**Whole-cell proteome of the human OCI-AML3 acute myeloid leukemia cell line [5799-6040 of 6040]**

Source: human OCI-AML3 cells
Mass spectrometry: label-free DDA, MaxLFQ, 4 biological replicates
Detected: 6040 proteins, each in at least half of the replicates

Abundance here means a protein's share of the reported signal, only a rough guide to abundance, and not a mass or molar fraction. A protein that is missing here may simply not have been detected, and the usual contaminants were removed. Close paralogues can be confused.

Rank	Gene	Protein	Amount (ppm)	Found in
5799	C15orf61	Uncharacterized protein C15orf61	2.6	3/4
5800	LPCAT4	Lysophospholipid acyltransferase LPCAT4	2.6	2/4
5801	SMG5	Nonsense-mediated mRNA decay factor SMG5	2.6	3/4
5802	C14orf119	Uncharacterized protein C14orf119	2.6	3/4
5803	COG6	Conserved oligomeric Golgi complex subunit 6	2.6	2/4
5804	DUSP11	RNA/RNP complex-1-interacting phosphatase	2.5	2/4
5805	AMBRA1	Activating molecule in BECN1-regulated autophagy protein 1	2.5	2/4
5806	NME4	Nucleoside diphosphate kinase, mitochondrial	2.5	2/4
5807	TMEM9	Proton-transporting V-type ATPase complex assembly regulator TMEM9	2.5	2/4
5808	KANSL1	KAT8 regulatory NSL complex subunit 1	2.5	2/4
5809	IL10RB	Interleukin-10 receptor subunit beta	2.5	2/4
5810	ZNF184	Zinc finger protein 184	2.5	2/4
5811	NDOR1	NADPH-dependent diflavin oxidoreductase 1	2.5	2/4
5812	POT1	Protection of telomeres protein 1	2.5	3/4
5813	USP28	Ubiquitin carboxyl-terminal hydrolase 28	2.5	2/4
5814	DOLPP1	Dolichyldiphosphatase 1	2.5	2/4
5815	UBE3B	Ubiquitin-protein ligase E3B	2.5	3/4
5816	RAD51	DNA repair protein RAD51 homolog 1	2.5	2/4
5817	CMIP	C-Maf-inducing protein	2.5	2/4
5818	PRXL2B	Prostamide/prostaglandin F synthase	2.5	2/4
5819	CEBPE	CCAAT/enhancer-binding protein epsilon	2.5	2/4
5820	MINPP1	Multiple inositol polyphosphate phosphatase 1	2.5	3/4
5821	TGFBRAP1	Transforming growth factor-beta receptor-associated protein 1	2.5	3/4
5822	NGRN	Neugrin	2.4	3/4
5823	CRIPT	Cysteine-rich PDZ-binding protein	2.4	2/4
5824	FMNL2	Formin-like protein 2	2.4	3/4
5825	BPGM	Bisphosphoglycerate mutase	2.4	2/4
5826	EPM2AIP1	EPM2A-interacting protein 1	2.4	2/4
5827	ZKSCAN8	Zinc finger protein with KRAB and SCAN domains 8	2.4	2/4
5828	NAA30	N-alpha-acetyltransferase 30	2.4	2/4
5829	YIPF6	Protein YIPF6	2.4	2/4
5830	PAFAH2	Platelet-activating factor acetylhydrolase 2, cytoplasmic	2.4	3/4
5831	COMMD6	COMM domain-containing protein 6	2.4	2/4
5832	POLM	DNA-directed DNA/RNA polymerase mu	2.4	3/4
5833	RHEX	Regulator of hemoglobinization and erythroid cell expansion protein	2.4	2/4
5834	WDFY3	WD repeat and FYVE domain-containing protein 3	2.4	2/4
5835	FKBP7	Peptidyl-prolyl cis-trans isomerase FKBP7	2.4	3/4
5836	KCTD9	BTB/POZ domain-containing protein KCTD9	2.4	2/4
5837	PAPSS2	Bifunctional 3'-phosphoadenosine 5'-phosphosulfate synthase 2	2.4	2/4
5838	MYSM1	Deubiquitinase MYSM1	2.4	2/4
5839	WASHC2C	WASH complex subunit 2C	2.3	2/4
5840	SLC25A17	Peroxisomal membrane protein PMP34	2.3	3/4
5841	DTX3L	E3 ubiquitin-protein ligase DTX3L	2.3	2/4
5842	ATXN7L3	Ataxin-7-like protein 3	2.3	2/4
5843	PCTP	Phosphatidylcholine transfer protein	2.3	2/4
5844	PSMG3	Proteasome assembly chaperone 3	2.3	2/4
5845	TMEM222	Transmembrane protein 222	2.3	3/4
5846	IFNGR1	Interferon gamma receptor 1	2.3	2/4
5847	CRTC2	CREB-regulated transcription coactivator 2	2.3	2/4
5848	FAM83D	Protein FAM83D	2.3	3/4
5849	RETREG2	Reticulophagy regulator 2	2.3	2/4
5850	PDF	Peptide deformylase, mitochondrial	2.2	2/4
5851	KDM8	Bifunctional peptidase and arginyl-hydroxylase JMJD5	2.2	3/4
5852	RAD17	Cell cycle checkpoint protein RAD17	2.2	2/4
5853	COMMD3	COMM domain-containing protein 3	2.2	2/4
5854	MLX	Max-like protein X	2.2	4/4
5855	ATAD5	ATPase family AAA domain-containing protein 5	2.2	2/4
5856	SLC25A29	Mitochondrial basic amino acids transporter	2.2	2/4
5857	WDR54	WD repeat-containing protein 54	2.2	3/4
5858	ALG10/ALG10B	Dol-P-Glc:Glc(2)Man(9)GlcNAc(2)-PP-Dol alpha-1,2-glucosyltransferase	2.2	2/4
5859	GABPB2	GA-binding protein subunit beta-2	2.2	2/4
5860	MAN2A2	Alpha-mannosidase 2x	2.2	2/4
5861	SMYD2	N-lysine methyltransferase SMYD2	2.2	2/4
5862	HSD17B7	3-keto-steroid reductase/17-beta-hydroxysteroid dehydrogenase 7	2.2	2/4
5863	SLC26A2	Sulfate transporter	2.2	2/4
5864	TAF1C	TATA box-binding protein-associated factor RNA polymerase I subunit C	2.2	2/4
5865	SPATS2	Spermatogenesis-associated serine-rich protein 2	2.2	2/4
5866	ST7	Suppressor of tumorigenicity 7 protein	2.2	2/4
5867	SEPSECS	O-phosphoseryl-tRNA(Sec) selenium transferase	2.2	2/4
5868	EEF1AKMT1	EEF1A lysine methyltransferase 1	2.1	2/4
5869	PPP3CC	Serine/threonine-protein phosphatase 2B catalytic subunit gamma isoform	2.1	3/4
5870	LRR1	Leucine-rich repeat protein 1	2.1	3/4
5871	DMXL1	DmX-like protein 1	2.1	2/4
5872	PACC1	Proton-activated chloride channel	2.1	2/4
5873	RELB	Transcription factor RelB	2.1	3/4
5874	DHRS1	Dehydrogenase/reductase SDR family member 1	2.1	2/4
5875	MTA3	Metastasis-associated protein MTA3	2.1	2/4
5876	CCND3	G1/S-specific cyclin-D3	2.1	2/4
5877	PANK2	Pantothenate kinase 2, mitochondrial	2.1	2/4
5878	MNT	Max-binding protein MNT	2.1	2/4
5879	FUT8	Alpha-(1,6)-fucosyltransferase	2.1	2/4
5880	PRICKLE1	Prickle-like protein 1	2.1	2/4
5881	PTAR1	Protein prenyltransferase alpha subunit repeat-containing protein 1	2.1	3/4
5882	PIGO	GPI ethanolamine phosphate transferase 3, catalytic subunit	2.1	2/4
5883	PLSCR1	Phospholipid scramblase 1	2.1	2/4
5884	RAP1GAP2	Rap1 GTPase-activating protein 2	2.1	2/4
5885	TXNIP	Thioredoxin-interacting protein	2	2/4
5886	YOD1	Ubiquitin thioesterase OTU1	2	4/4
5887	RNF34	E3 ubiquitin-protein ligase RNF34	2	3/4
5888	LTB4R	Leukotriene B4 receptor 1	2	2/4
5889	ADAM9	Disintegrin and metalloproteinase domain-containing protein 9	2	2/4
5890	ALDH1L2	Mitochondrial 10-formyltetrahydrofolate dehydrogenase	2	2/4
5891	PTPMT1	Phosphatidylglycerophosphatase and protein-tyrosine phosphatase 1	2	2/4
5892	GPBP1L1	Vasculin-like protein 1	2	3/4
5893	BBX	HMG box transcription factor BBX	2	2/4
5894	ZNF768	Zinc finger protein 768	2	2/4
5895	ALG12	Dol-P-Man:Man(7)GlcNAc(2)-PP-Dol alpha-1,6-mannosyltransferase	2	3/4
5896	ERF	ETS domain-containing transcription factor ERF	2	2/4
5897	RAD54L2	Helicase ARIP4	2	2/4
5898	DIAPH3	Protein diaphanous homolog 3	2	2/4
5899	GLRX2	Glutaredoxin-2, mitochondrial	1.9	2/4
5900	LATS1	Serine/threonine-protein kinase LATS1	1.9	2/4
5901	CENPN	Centromere protein N	1.9	2/4
5902	ARHGAP19	Rho GTPase-activating protein 19	1.9	2/4
5903	L3HYPDH	Trans-3-hydroxy-L-proline dehydratase	1.9	2/4
5904	FCSK	L-fucose kinase	1.9	2/4
5905	SIN3B	Paired amphipathic helix protein Sin3b	1.9	2/4
5906	MAP1LC3B/MAP1LC3B2	Microtubule-associated protein 1 light chain 3 beta	1.9	2/4
5907	TMEM164	Transmembrane protein 164	1.9	2/4
5908	SLC35B3	Adenosine 3'-phospho 5'-phosphosulfate transporter 2	1.9	4/4
5909	PFKFB3	6-phosphofructo-2-kinase/fructose-2,6-bisphosphatase 3	1.9	2/4
5910	CTDSP1	Carboxy-terminal domain RNA polymerase II polypeptide A small phosphatase 1	1.8	2/4
5911	C2orf69	Mitochondrial protein C2orf69	1.8	2/4
5912	TEP1	Telomerase protein component 1	1.8	2/4
5913	TP53BP2	Apoptosis-stimulating of p53 protein 2	1.8	2/4
5914	ANAPC13	Anaphase-promoting complex subunit 13	1.8	4/4
5915	PEX26	Peroxisome assembly protein 26	1.8	2/4
5916	CPNE7	Copine-7	1.8	3/4
5917	SLC38A2	Sodium-coupled neutral amino acid symporter 2	1.8	2/4
5918	NFYA	Nuclear transcription factor Y subunit alpha	1.8	2/4
5919	ITFG1	T-cell immunomodulatory protein	1.8	2/4
5920	SHFL	Shiftless antiviral inhibitor of ribosomal frameshifting protein	1.8	2/4
5921	TIMP1	Metalloproteinase inhibitor 1	1.8	2/4
5922	ATG101	Autophagy-related protein 101	1.8	2/4
5923	PUS3	tRNA pseudouridine(38/39) synthase	1.8	2/4
5924	CGNL1	Cingulin-like protein 1	1.7	2/4
5925	GLIPR1	Glioma pathogenesis-related protein 1	1.7	2/4
5926	BORCS8	BLOC-1-related complex subunit 8	1.7	2/4
5927	ART3	Ecto-ADP-ribosyltransferase 3	1.7	3/4
5928	XPR1	Solute carrier family 53 member 1	1.7	2/4
5929	SLC26A6	Solute carrier family 26 member 6	1.7	2/4
5930	ZFAND2B	AN1-type zinc finger protein 2B	1.7	2/4
5931	SELENON	Selenoprotein N	1.7	2/4
5932	CCR2	C-C chemokine receptor type 2	1.7	2/4
5933	CDK5RAP1	Mitochondrial tRNA methylthiotransferase CDK5RAP1	1.7	2/4
5934	DPY19L1	Protein C-mannosyl-transferase DPY19L1	1.7	2/4
5935	TNRC6A	Trinucleotide repeat-containing gene 6A protein	1.7	2/4
5936	POFUT2	GDP-fucose protein O-fucosyltransferase 2	1.7	2/4
5937	UBALD1	UBA-like domain-containing protein 1	1.7	2/4
5938	CHAC2	Glutathione-specific gamma-glutamylcyclotransferase 2	1.7	2/4
5939	INTS15	Integrator complex subunit 15	1.7	2/4
5940	SCRN1	Secernin-1	1.7	2/4
5941	CFP	Properdin	1.7	2/4
5942	ADIPOR2	Adiponectin receptor protein 2	1.7	2/4
5943	FAM193A	Protein FAM193A	1.7	2/4
5944	MAPKAP1	Target of rapamycin complex 2 subunit MAPKAP1	1.7	3/4
5945	GPN3	GPN-loop GTPase 3	1.7	2/4
5946	DHX32	Putative pre-mRNA-splicing factor ATP-dependent RNA helicase DHX32	1.7	2/4
5947	TFPT	TCF3 fusion partner	1.6	2/4
5948	GGCX	Vitamin K-dependent gamma-carboxylase	1.6	2/4
5949	ZNHIT3	Zinc finger HIT domain-containing protein 3	1.6	2/4
5950	PLS1	Plastin-1	1.6	2/4
5951	SUPT20H	Transcription factor SPT20 homolog	1.6	2/4
5952	TEFM	Transcription elongation factor, mitochondrial	1.6	2/4
5953	CCDC61	Centrosomal protein CCDC61	1.6	2/4
5954	SLC35F2	Solute carrier family 35 member F2	1.6	2/4
5955	SLC43A1	Large neutral amino acids transporter small subunit 3	1.6	2/4
5956	GSTM1	Glutathione S-transferase Mu 1	1.6	2/4
5957	SLC9A6	Sodium/hydrogen exchanger 6	1.6	2/4
5958	CD59	CD59 glycoprotein	1.6	2/4
5959	LSM5	U6 snRNA-associated Sm-like protein LSm5	1.6	2/4
5960	ADGRA2	Adhesion G protein-coupled receptor A2	1.6	2/4
5961	INO80C	INO80 complex subunit C	1.6	2/4
5962	USP20	Ubiquitin carboxyl-terminal hydrolase 20	1.6	2/4
5963	MTFMT	Methionyl-tRNA formyltransferase, mitochondrial	1.6	3/4
5964	DHDDS	Dehydrodolichyl diphosphate synthase complex subunit DHDDS	1.6	2/4
5965	FAM111A	Serine protease FAM111A	1.6	2/4
5966	SMCR8	Guanine nucleotide exchange protein SMCR8	1.6	2/4
5967	MGAT5	Alpha-1,6-mannosylglycoprotein 6-beta-N-acetylglucosaminyltransferase A	1.5	2/4
5968	SULT1B1	Sulfotransferase 1B1	1.5	2/4
5969	TMEM223	Transmembrane protein 223	1.5	2/4
5970	TRPT1	tRNA 2'-phosphotransferase 1	1.5	2/4
5971	ERG	Transcriptional regulator ERG	1.5	2/4
5972	SPG11	Spatacsin	1.5	2/4
5973	PDE4D	3',5'-cyclic-AMP phosphodiesterase 4D	1.5	2/4
5974	DCAF6	DDB1- and CUL4-associated factor 6	1.5	2/4
5975	WDR59	GATOR2 complex protein WDR59	1.5	2/4
5976	SLC66A3	Solute carrier family 66 member 3	1.5	2/4
5977	OMA1	Metalloendopeptidase OMA1, mitochondrial	1.4	2/4
5978	D2HGDH	D-2-hydroxyglutarate dehydrogenase, mitochondrial	1.4	2/4
5979	DHRS13	Dehydrogenase/reductase SDR family member 13	1.4	2/4
5980	TAPT1	Transmembrane anterior posterior transformation protein 1 homolog	1.4	2/4
5981	CBFA2T3	Protein CBFA2T3	1.4	2/4
5982	LPIN1	Phosphatidate phosphatase LPIN1	1.4	2/4
5983	INO80E	INO80 complex subunit E	1.4	2/4
5984	PARVB	Beta-parvin	1.4	3/4
5985	ORMDL3	ORM1-like protein 3	1.4	2/4
5986	ESPL1	Separin	1.4	2/4
5987	TBPL1	TATA box-binding protein-like 1	1.4	2/4
5988	PPFIBP2	Liprin-beta-2	1.4	2/4
5989	SLC12A4	Solute carrier family 12 member 4	1.4	2/4
5990	CEP20	Centrosomal protein 20	1.3	2/4
5991	AFMID	Kynurenine formamidase	1.3	2/4
5992	CDIN1	CDAN1-interacting nuclease 1	1.3	2/4
5993	SLC27A2	Long-chain fatty acid transport protein 2	1.3	2/4
5994	LILRA2	Leukocyte immunoglobulin-like receptor subfamily A member 2	1.3	2/4
5995	FCHSD1	F-BAR and double SH3 domains protein 1	1.3	2/4
5996	FUCA1	Tissue alpha-L-fucosidase	1.3	2/4
5997	NCF2	Neutrophil cytosol factor 2	1.2	2/4
5998	CENPP	Centromere protein P	1.2	3/4
5999	SAC3D1	SAC3 domain-containing protein 1	1.2	2/4
6000	ABL2	Tyrosine-protein kinase ABL2	1.2	2/4
6001	ALKBH8	tRNA (carboxymethyluridine(34)-5-O)-methyltransferase ALKBH8	1.2	2/4
6002	COQ4	Ubiquinone biosynthesis protein COQ4 homolog, mitochondrial	1.2	2/4
6003	HDAC5	Histone deacetylase 5	1.2	2/4
6004	RIOK3	Serine/threonine-protein kinase RIO3	1.2	2/4
6005	CDKN2AIPNL	CDKN2AIP N-terminal-like protein	1.2	2/4
6006	TAMM41	Phosphatidate cytidylyltransferase, mitochondrial	1.2	2/4
6007	KAT5	Histone acetyltransferase KAT5	1.2	2/4
6008	MYBL2	Myb-related protein B	1.2	2/4
6009	SLC35B1	Solute carrier family 35 member B1	1.2	2/4
6010	CTIF	CBP80/20-dependent translation initiation factor	1.2	2/4
6011	FBXO5	F-box only protein 5	1.2	2/4
6012	AUH	Methylglutaconyl-CoA hydratase, mitochondrial	1.2	2/4
6013	PPP1R3D	Protein phosphatase 1 regulatory subunit 3D	1.1	2/4
6014	SPPL2B	Signal peptide peptidase-like 2B	1.1	2/4
6015	MRPL52	Large ribosomal subunit protein mL52	1.1	2/4
6016	CNOT6	CCR4-NOT transcription complex subunit 6	1	2/4
6017	PRMT6	Protein arginine N-methyltransferase 6	1	2/4
6018	DISC1	Disrupted in schizophrenia 1 protein	1	2/4
6019	ITFG2	KICSTOR complex protein ITFG2	0.98	2/4
6020	ZZZ3	ZZ-type zinc finger-containing protein 3	0.98	2/4
6021	FCHSD2	F-BAR and double SH3 domains protein 2	0.97	2/4
6022	KBTBD11	Kelch repeat and BTB domain-containing protein 11	0.97	2/4
6023	TBXAS1	Thromboxane-A synthase	0.97	2/4
6024	LDLRAP1	Low density lipoprotein receptor adapter protein 1	0.97	2/4
6025	TRIM13	E3 ubiquitin-protein ligase TRIM13	0.96	2/4
6026	PLPP6	Polyisoprenoid diphosphate/phosphate phosphohydrolase PLPP6	0.96	2/4
6027	JAK3	Tyrosine-protein kinase JAK3	0.96	2/4
6028	AMD1	S-adenosylmethionine decarboxylase proenzyme	0.95	2/4
6029	RBM23	Probable RNA-binding protein 23	0.93	2/4
6030	VCPKMT	Protein N-lysine methyltransferase METTL21D	0.83	2/4
6031	APOBEC3G	DNA dC->dU-editing enzyme APOBEC-3G	0.82	2/4
6032	EEIG2	EEIG family member 2	0.82	2/4
6033	PODXL2	Podocalyxin-like protein 2	0.8	2/4
6034	CDC37L1	Hsp90 co-chaperone Cdc37-like 1	0.8	2/4
6035	SNX8	Sorting nexin-8	0.8	2/4
6036	ABCB1	ATP-dependent translocase ABCB1	0.68	2/4
6037	CSNK1G3	Casein kinase I isoform gamma-3	0.58	2/4
6038	BMP2K	BMP-2-inducible protein kinase	0.48	2/4
6039	NTAQ1	Protein N-terminal glutamine amidohydrolase	0.46	2/4
6040	HDAC7	Histone deacetylase 7	0.27	2/4